# Cyp2d11 Cytochrome P450 2D11 in Mus musculus

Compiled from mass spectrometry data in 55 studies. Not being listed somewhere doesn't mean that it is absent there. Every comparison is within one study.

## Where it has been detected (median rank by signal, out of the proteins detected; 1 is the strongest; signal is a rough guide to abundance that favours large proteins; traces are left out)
  liver  no. 1200 of 4500 (31 studies, middle half 780 to 1700)
  brown adipose tissue  no. 2100 of 6000 (4 studies, 1700 to 3100)
  epididymal white adipose tissue  no. 2200 of 5900 (2 studies, 2200 to 2300)
  cerebellum  no. 2800 of 6300 (2 studies, 2100 to 3600)
  colon  no. 3500 of 8800 (1 study)
  glomerulus  no. 3400 of 7200 (2 studies, 2900 to 4000)
  sciatic nerve  no. 3500 of 7100 (2 studies, 3000 to 4000)
  subcutaneous adipose tissue  no. 4100 of 8700 (1 study)
  retina  no. 3700 of 7300 (1 study)
  visceral adipose tissue  no. 4100 of 8700 (1 study)
  spinal cord  no. 3400 of 5200 (2 studies, 2300 to 4400)
  neural retina  no. 3400 of 5300 (1 study)
  ovary  no. 3800 of 5900 (1 study)
  testis  no. 4500 of 8400 (1 study)

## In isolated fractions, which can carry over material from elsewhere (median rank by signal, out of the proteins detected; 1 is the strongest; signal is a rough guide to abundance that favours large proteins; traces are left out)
  liver, cytoplasm  no. 1300 of 6600 (1 study)
  liver, membranes  no. 990 of 3500 (1 study)

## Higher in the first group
  T-cadherin siRNA vs control siRNA [C2C12 mouse myotubes]: 1.7x (n=4)
  C. rodentium-attached vs non-attached cells, wild-type infection at 6 dpi [EpCAM+ colonic epithelial cells sorted from distal colon of C57BL/6 mice]: 1.9x (n=3)
  oxaliplatin (50 uM, 48 h) vs vehicle [cultured dorsal root ganglion explants of adult wild-type mice]: 1.8x (n=4)
  dietary restriction vs ad libitum feeding [small intestinal crypts of young mice]: 3.7x (n=4)
  cold (5 °C) vs thermoneutral (30 °C), 3 weeks [subcutaneous white adipose tissue of male C57BL/6J mice]: 2.1x (n=5)

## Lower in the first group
  DSS colitis day 10 vs healthy [decellularized extracellular matrix of colon from mice]: 2.7x (n=5)
  DSS colitis day 38 vs healthy [decellularized extracellular matrix of colon from mice]: 6.3x (n=5)
  DSS colitis day 80 vs healthy [decellularized extracellular matrix of colon from mice]: 2.4x (n=5)
  DEN-induced tumor vs saline-treated liver [mitochondria isolated from liver of adult C3H/HeJ mice]: 1.7x (n=8)
  SEKI melanoma xenograft cachexia vs tumour-free controls, females [liver of BALB/c nude mice]: 1.6x (n=2)
  liver-specific Lonp1 knockout vs wild type [liver of mice]: 2.2x (n=3)
  C26 tumour-bearing cachexia vs PBS control, both vehicle-treated [liver of adult male CD2F1 mice]: 1.7x (n=4)

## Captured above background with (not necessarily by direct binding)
  probe 3ga-labelled enrichment vs no-probe control [streptavidin enrichments from pieces of mouse liver incubated with clickable probes]: 2.4x (n=6)